# Escherichia coli BL21(DE3) whole-cell proteome from bulk lysate (rows 1–304 of 913)

Escherichia coli BL21(DE3) was grown in Terrific Broth at 37 °C for a few hours, washed, and lysed by probe sonication or by freeze-and-thaw cycles. Proteins were digested with trypsin without reduction or alkylation and labelled with isobaric TMT tags. The lysate served as a bulk reference for an attempt to measure proteins from individual bacteria. Spectra were matched against E. coli K-12 sequences, which are nearly identical to those of BL21.

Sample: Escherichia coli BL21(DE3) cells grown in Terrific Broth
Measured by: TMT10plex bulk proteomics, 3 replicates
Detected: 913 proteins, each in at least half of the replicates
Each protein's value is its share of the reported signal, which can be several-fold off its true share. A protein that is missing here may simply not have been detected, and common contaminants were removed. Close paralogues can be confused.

Rank	Gene	Name	Share (%)
1	gapA	Glyceraldehyde-3-phosphate dehydrogenase A	1.8
2	adhE	Bifunctional aldehyde-alcohol dehydrogenase AdhE	1.4
3	rpsA	Small ribosomal subunit protein bS1	1.2
4	aceE	Pyruvate dehydrogenase E1 component	1.2
5	rpoB	DNA-directed RNA polymerase subunit beta	1.2
6	fusA	Elongation factor G	1.2
7	groEL	Chaperonin GroEL	1.2
8	rpoC	DNA-directed RNA polymerase subunit beta'	1.1
9	malP	Maltodextrin phosphorylase	1
10	eno	Enolase	1
11	aceF	Dihydrolipoyllysine-residue acetyltransferase component of pyruvate dehydrogenase complex	0.96
12	lpdA	Dihydrolipoyl dehydrogenase	0.94
13	dnaK	Chaperone protein DnaK	0.88
14	lysU	Lysine--tRNA ligase, heat inducible	0.87
15	tufB	Elongation factor Tu 2	0.86
16	pgk	Phosphoglycerate kinase	0.82
17	clpB	Chaperone protein ClpB	0.8
18	rplL	Large ribosomal subunit protein bL12	0.78
19	alaS	Alanine--tRNA ligase	0.78
20	pflB	Formate acetyltransferase 1	0.72
21	rplA	Large ribosomal subunit protein uL1	0.72
22	tsf	Elongation factor Ts	0.71
23	fbaA	Fructose-bisphosphate aldolase class 2	0.7
24	tig	Trigger factor	0.69
25	tktA	Transketolase 1	0.66
26	talB	Transaldolase B	0.65
27	rho	Transcription termination factor Rho	0.62
28	glyA	Serine hydroxymethyltransferase	0.59
29	purA	Adenylosuccinate synthetase	0.53
30	aspC	Aspartate aminotransferase	0.53
31	acnB	Aconitate hydratase B	0.49
32	atpA	ATP synthase subunit alpha	0.48
33	pykF	Pyruvate kinase I	0.47
34	ptsI	Phosphoenolpyruvate-protein phosphotransferase	0.46
35	hns	DNA-binding protein H-NS	0.46
36	carB	Carbamoyl phosphate synthase large chain	0.44
37	groES	Co-chaperonin GroES	0.44
38	pta	Phosphate acetyltransferase	0.44
39	atpD	ATP synthase subunit beta	0.43
40	ahpC	Alkyl hydroperoxide reductase C	0.42
41	cydA	Cytochrome bd-I ubiquinol oxidase subunit 1	0.42
42	leuS	Leucine--tRNA ligase	0.42
43	pepD	Cytosol non-specific dipeptidase	0.42
44	rplC	Large ribosomal subunit protein uL3	0.41
45	gnd	6-phosphogluconate dehydrogenase, decarboxylating	0.41
46	rplE	Large ribosomal subunit protein uL5	0.4
47	gcvP	Glycine dehydrogenase (decarboxylating)	0.39
48	rpsB	Small ribosomal subunit protein uS2	0.39
49	rplI	Large ribosomal subunit protein bL9	0.38
50	infB	Translation initiation factor IF-2	0.38
51	zwf	Glucose-6-phosphate 1-dehydrogenase	0.38
52	pykA	Pyruvate kinase II	0.37
53	htpG	Chaperone protein HtpG	0.37
54	pnp	Polyribonucleotide nucleotidyltransferase	0.36
55	rplX	Large ribosomal subunit protein uL24	0.35
56	icd	Isocitrate dehydrogenase [NADP]	0.35
57	rpsD	Small ribosomal subunit protein uS4	0.34
58	metG	Methionine--tRNA ligase	0.34
59	rpsC	Small ribosomal subunit protein uS3	0.34
60	nrdD	Anaerobic ribonucleoside-triphosphate reductase	0.34
61	gpmA	2,3-bisphosphoglycerate-dependent phosphoglycerate mutase	0.33
62	adk	Adenylate kinase	0.33
63	hslU	ATP-dependent protease ATPase subunit HslU	0.33
64	lysS	Lysine--tRNA ligase	0.33
65	proS	Proline--tRNA ligase	0.32
66	rplY	Large ribosomal subunit protein bL25	0.32
67	ppiB	Peptidyl-prolyl cis-trans isomerase B	0.31
68	ppc	Phosphoenolpyruvate carboxylase	0.31
69	katG	Catalase-peroxidase	0.31
70	crr	PTS system glucose-specific EIIA component	0.31
71	pyrG	CTP synthase	0.3
72	dps	DNA protection during starvation protein	0.3
73	glyS	Glycine--tRNA ligase beta subunit	0.3
74	asnS	Asparagine--tRNA ligase	0.29
75	glnS	Glutamine--tRNA ligase	0.29
76	ahpF	Alkyl hydroperoxide reductase subunit F	0.29
77	kdsA	2-dehydro-3-deoxyphosphooctonate aldolase	0.29
78	rpoA	DNA-directed RNA polymerase subunit alpha	0.29
79	ileS	Isoleucine--tRNA ligase	0.29
80	hemB	Delta-aminolevulinic acid dehydratase	0.29
81	pheT	Phenylalanine--tRNA ligase beta subunit	0.28
82	adiA	Biodegradative arginine decarboxylase	0.28
83	rplF	Large ribosomal subunit protein uL6	0.28
84	metK	S-adenosylmethionine synthase	0.28
85	ilvC	Ketol-acid reductoisomerase (NADP(+))	0.28
86	rplB	Large ribosomal subunit protein uL2	0.27
87	gyrA	DNA gyrase subunit A	0.27
88	fkpA	FKBP-type peptidyl-prolyl cis-trans isomerase FkpA	0.27
89	rplT	Large ribosomal subunit protein bL20	0.27
90	cspC	Cold shock-like protein CspC	0.27
91	pepN	Aminopeptidase N	0.27
92	rplM	Large ribosomal subunit protein uL13	0.27
93	glmS	Glutamine--fructose-6-phosphate aminotransferase [isomerizing]	0.26
94	rplS	Large ribosomal subunit protein bL19	0.26
95	secA	Protein translocase subunit SecA	0.26
96	ftsZ	Cell division protein FtsZ	0.25
97	rpsI	Small ribosomal subunit protein uS9	0.25
98	sucB	Dihydrolipoyllysine-residue succinyltransferase component of 2-oxoglutarate dehydrogenase complex	0.25
99	nuoG	NADH-quinone oxidoreductase subunit G	0.25
100	pflA	Pyruvate formate-lyase 1-activating enzyme	0.25
101	guaA	GMP synthase [glutamine-hydrolyzing]	0.24
102	pgm	Phosphoglucomutase	0.24
103	deoB	Phosphopentomutase	0.24
104	rpsE	Small ribosomal subunit protein uS5	0.24
105	ydgH	Protein YdgH	0.24
106	gltX	Glutamate--tRNA ligase	0.24
107	serC	Phosphoserine aminotransferase	0.24
108	prlC	Oligopeptidase A	0.23
109	rpsG	Small ribosomal subunit protein uS7	0.23
110	tpiA	Triosephosphate isomerase	0.23
111	hldD	ADP-L-glycero-D-manno-heptose-6-epimerase	0.23
112	rpsM	Small ribosomal subunit protein uS13	0.22
113	nfsB	Oxygen-insensitive NAD(P)H nitroreductase	0.22
114	aspA	Aspartate ammonia-lyase	0.22
115	frr	Ribosome-recycling factor	0.22
116	serS	Serine--tRNA ligase	0.22
117	accC	Biotin carboxylase	0.22
118	valS	Valine--tRNA ligase	0.21
119	atpF	ATP synthase subunit b	0.21
120	rplO	Large ribosomal subunit protein uL15	0.2
121	nuoC	NADH-quinone oxidoreductase subunit C/D	0.2
122	iscS	Cysteine desulfurase IscS	0.2
123	rpsN	Small ribosomal subunit protein uS14	0.2
124	gatZ	D-tagatose-1,6-bisphosphate aldolase subunit GatZ	0.2
125	rplP	Large ribosomal subunit protein uL16	0.2
126	bipA	Large ribosomal subunit assembly factor BipA	0.2
127	skp	Chaperone protein Skp	0.2
128	glnA	Glutamine synthetase	0.2
129	mdh	Malate dehydrogenase	0.2
130	atpG	ATP synthase gamma chain	0.2
131	argH	Argininosuccinate lyase	0.2
132	sucC	Succinate--CoA ligase [ADP-forming] subunit beta	0.19
133	malE	Maltose/maltodextrin-binding periplasmic protein	0.19
134	thrS	Threonine--tRNA ligase	0.19
135	fumA	Fumarate hydratase class I, aerobic	0.19
136	ftnA	Bacterial non-heme ferritin	0.19
137	acpP	Acyl carrier protein	0.19
138	gpmI	2,3-bisphosphoglycerate-independent phosphoglycerate mutase	0.19
139	hupA	DNA-binding protein HU-alpha	0.19
140	cfa	Cyclopropane-fatty-acyl-phospholipid synthase	0.19
141	deoA	Thymidine phosphorylase	0.19
142	accA	Acetyl-coenzyme A carboxylase carboxyl transferase subunit alpha	0.19
143	nusA	Transcription termination/antitermination protein NusA	0.18
144	bcp	Peroxiredoxin Bcp	0.18
145	argS	Arginine--tRNA ligase	0.18
146	sucA	2-oxoglutarate dehydrogenase E1 component	0.18
147	ackA	Acetate kinase	0.18
148	rpsS	Small ribosomal subunit protein uS19	0.18
149	ppa	Inorganic pyrophosphatase	0.18
150	crp	DNA-binding transcriptional dual regulator CRP	0.18
151	rplV	Large ribosomal subunit protein uL22	0.18
152	treC	Trehalose-6-phosphate hydrolase	0.18
153	dapD	2,3,4,5-tetrahydropyridine-2,6-dicarboxylate N-succinyltransferase	0.18
154	nfsA	Oxygen-insensitive NADPH nitroreductase	0.17
155	gatD	Galactitol 1-phosphate 5-dehydrogenase	0.17
156	rpsR	Small ribosomal subunit protein bS18	0.17
157	gss	Bifunctional glutathionylspermidine synthetase/amidase	0.17
158	gyrB	DNA gyrase subunit B	0.17
159	proQ	RNA chaperone ProQ	0.17
160	hybC	Hydrogenase-2 large chain	0.17
161	rpiA	Ribose-5-phosphate isomerase A	0.17
162	sucD	Succinate--CoA ligase [ADP-forming] subunit alpha	0.17
163	rplW	Large ribosomal subunit protein uL23	0.16
164	rpsH	Small ribosomal subunit protein uS8	0.16
165	mdoG	Glucans biosynthesis protein G	0.16
166	nrdA	Ribonucleoside-diphosphate reductase 1 subunit alpha	0.16
167	ldhA	D-lactate dehydrogenase	0.16
168	argB	Acetylglutamate kinase	0.16
169	fabB	3-oxoacyl-[acyl-carrier-protein] synthase 1	0.16
170	ispG	4-hydroxy-3-methylbut-2-en-1-yl diphosphate synthase (flavodoxin)	0.16
171	nuoF	NADH-quinone oxidoreductase subunit F	0.16
172	yicC	Endoribonuclease YicC	0.16
173	cspA	Cold shock protein CspA	0.16
174	gshB	Glutathione synthetase	0.16
175	hisJ	Histidine-binding periplasmic protein	0.16
176	luxS	S-ribosylhomocysteine lyase	0.16
177	grpE	Protein GrpE	0.16
178	gltB	Glutamate synthase [NADPH] large chain	0.16
179	ihfA	Integration host factor subunit alpha	0.16
180	clpX	ATP-dependent Clp protease ATP-binding subunit ClpX	0.16
181	deoD	Purine nucleoside phosphorylase DeoD-type	0.15
182	pfkA	ATP-dependent 6-phosphofructokinase isozyme 1	0.15
183	hldE	Bifunctional protein HldE	0.15
184	ptsH	Phosphocarrier protein HPr	0.15
185	ftsH	ATP-dependent zinc metalloprotease FtsH	0.15
186	deoC	Deoxyribose-phosphate aldolase	0.15
187	metE	5-methyltetrahydropteroyltriglutamate--homocysteine methyltransferase	0.15
188	yihD	Protein YihD	0.15
189	clpA	ATP-dependent Clp protease ATP-binding subunit ClpA	0.15
190	tmaR	Pole-localizer protein TmaR	0.15
191	speA	Biosynthetic arginine decarboxylase	0.15
192	guaB	Inosine-5'-monophosphate dehydrogenase	0.15
193	polA	DNA polymerase I	0.15
194	panC	Pantothenate synthetase	0.15
195	lipA	Lipoyl synthase	0.15
196	trpS	Tryptophan--tRNA ligase	0.15
197	kbl	2-amino-3-ketobutyrate coenzyme A ligase	0.15
198	rpoD	RNA polymerase sigma factor RpoD	0.15
199	rplD	Large ribosomal subunit protein uL4	0.15
200	ychF	Ribosome-binding ATPase YchF	0.14
201	tdh	L-threonine 3-dehydrogenase	0.14
202	fabD	Malonyl CoA-acyl carrier protein transacylase	0.14
203	hisS	Histidine--tRNA ligase	0.14
204	rplK	Large ribosomal subunit protein uL11	0.14
205	ompA	Outer membrane protein A	0.14
206	yaeH	UPF0325 protein YaeH	0.14
207	hpt	Hypoxanthine phosphoribosyltransferase	0.14
208	glnH	Glutamine-binding periplasmic protein	0.14
209	ettA	Energy-dependent translational throttle protein EttA	0.14
210	hupB	DNA-binding protein HU-beta	0.14
211	yajQ	Nucleotide-binding protein YajQ	0.14
212	gltA	Citrate synthase	0.13
213	rplN	Large ribosomal subunit protein uL14	0.13
214	rpsO	Small ribosomal subunit protein uS15	0.13
215	upp	Uracil phosphoribosyltransferase	0.13
216	hemL	Glutamate-1-semialdehyde 2,1-aminomutase	0.13
217	surA	Chaperone SurA	0.13
218	recA	Protein RecA	0.13
219	glmM	Phosphoglucosamine mutase	0.13
220	gmhA	Phosphoheptose isomerase	0.13
221	mtlD	Mannitol-1-phosphate 5-dehydrogenase	0.13
222	dhaM	PEP-dependent dihydroxyacetone kinase, phosphoryl donor subunit DhaM	0.13
223	tyrS	Tyrosine--tRNA ligase	0.13
224	nadE	NH(3)-dependent NAD(+) synthetase	0.13
225	mdaB	NADPH:quinone oxidoreductase MdaB	0.13
226	cpoB	Cell division coordinator CpoB	0.13
227	gcvT	Aminomethyltransferase	0.12
228	rpsF	Small ribosomal subunit protein bS6	0.12
229	argG	Argininosuccinate synthase	0.12
230	yidA	Sugar phosphatase YidA	0.12
231	dld	Quinone-dependent D-lactate dehydrogenase	0.12
232	deaD	ATP-dependent RNA helicase DeaD	0.12
233	dsbA	Thiol:disulfide interchange protein DsbA	0.12
234	infC	Translation initiation factor IF-3	0.12
235	sodB	Superoxide dismutase [Fe]	0.12
236	arcA	Aerobic respiration control protein ArcA	0.12
237	tolB	Tol-Pal system protein TolB	0.12
238	ppsA	Phosphoenolpyruvate synthase	0.12
239	sdaA	L-serine dehydratase 1	0.12
240	yhgF	Protein YhgF	0.12
241	rnr	Ribonuclease R	0.12
242	prs	Ribose-phosphate pyrophosphokinase	0.11
243	trxA	Thioredoxin 1	0.11
244	fabG	3-oxoacyl-[acyl-carrier-protein] reductase FabG	0.11
245	purB	Adenylosuccinate lyase	0.11
246	rpsT	Small ribosomal subunit protein bS20	0.11
247	cydB	Cytochrome bd-I ubiquinol oxidase subunit 2	0.11
248	yeaD	Putative glucose-6-phosphate 1-epimerase	0.11
249	grxC	Glutaredoxin 3	0.11
250	tpx	Thiol peroxidase	0.11
251	pyrH	Uridylate kinase	0.11
252	nusG	Transcription termination/antitermination protein NusG	0.11
253	rhlB	ATP-dependent RNA helicase RhlB	0.11
254	fabI	Enoyl-[acyl-carrier-protein] reductase [NADH] FabI	0.11
255	degP	Periplasmic serine endoprotease DegP	0.11
256	guaC	GMP reductase	0.11
257	pepB	Peptidase B	0.11
258	pheS	Phenylalanine--tRNA ligase alpha subunit	0.11
259	rplU	Large ribosomal subunit protein bL21	0.11
260	ygfZ	tRNA-modifying protein YgfZ	0.11
261	rpsJ	Small ribosomal subunit protein uS10	0.11
262	hemN	Oxygen-independent coproporphyrinogen III oxidase	0.1
263	rplR	Large ribosomal subunit protein uL18	0.1
264	gshA	Glutamate--cysteine ligase	0.1
265	grxD	Glutaredoxin 4	0.1
266	miaB	tRNA-2-methylthio-N(6)-dimethylallyladenosine synthase	0.1
267	greA	Transcription elongation factor GreA	0.1
268	yfbU	UPF0304 protein YfbU	0.1
269	ffh	Signal recognition particle protein	0.1
270	arnA	Bifunctional polymyxin resistance protein ArnA	0.1
271	maoP	Macrodomain Ori protein	0.1
272	rplJ	Large ribosomal subunit protein uL10	0.1
273	pdxB	Erythronate-4-phosphate dehydrogenase	0.1
274	dhaK	PEP-dependent dihydroxyacetone kinase, dihydroxyacetone-binding subunit DhaK	0.1
275	yebC	Probable transcriptional regulatory protein YebC	0.1
276	murA	UDP-N-acetylglucosamine 1-carboxyvinyltransferase	0.1
277	artI	Putative ABC transporter arginine-binding protein 2	0.099
278	ridA	2-iminobutanoate/2-iminopropanoate deaminase	0.099
279	rnb	Exoribonuclease 2	0.099
280	ribE	6,7-dimethyl-8-ribityllumazine synthase	0.099
281	treB	PTS system trehalose-specific EIIBC component	0.099
282	proA	Gamma-glutamyl phosphate reductase	0.098
283	cysS	Cysteine--tRNA ligase	0.098
284	suhB	Nus factor SuhB	0.097
285	sspA	Stringent starvation protein A	0.097
286	yggX	Probable Fe(2+)-trafficking protein	0.097
287	tldD	Metalloprotease TldD	0.096
288	ugd	UDP-glucose 6-dehydrogenase	0.096
289	ompR	DNA-binding dual transcriptional regulator OmpR	0.095
290	malQ	4-alpha-glucanotransferase	0.095
291	ydfG	NADP-dependent 3-hydroxy acid dehydrogenase YdfG	0.095
292	accD	Acetyl-coenzyme A carboxylase carboxyl transferase subunit beta	0.093
293	cpxR	Transcriptional regulatory protein CpxR	0.093
294	ubiK	Ubiquinone biosynthesis accessory factor UbiK	0.092
295	ppiD	Periplasmic chaperone PpiD	0.092
296	galU	UTP--glucose-1-phosphate uridylyltransferase	0.091
297	ygiW	Protein YgiW	0.089
298	pmbA	Metalloprotease PmbA	0.088
299	dacA	D-alanyl-D-alanine carboxypeptidase DacA	0.088
300	ubiE	Ubiquinone/menaquinone biosynthesis C-methyltransferase UbiE	0.087
301	folE	GTP cyclohydrolase 1	0.087
302	oppA	Periplasmic oligopeptide-binding protein OppA	0.086
303	dsdA	D-serine dehydratase	0.086
304	rbfA	30S ribosome-binding factor	0.085

Glycolytic enzymes (GapA, enolase, phosphoglycerate kinase, FbaA), the pyruvate dehydrogenase complex (AceE, AceF, LpdA) and the translation machinery (EF-G, EF-Tu, EF-Ts, bS1, bL12) lead the list, together with RNA polymerase and the chaperones GroEL, DnaK and ClpB. The fermentative enzymes AdhE and PflB also rank near the top. Values are each protein's share of the total measured intensity, not absolute amounts. Lysis by probe sonication tends to recover membrane proteins better than freeze-and-thaw lysis, so the balance between compartments depends partly on the extraction method.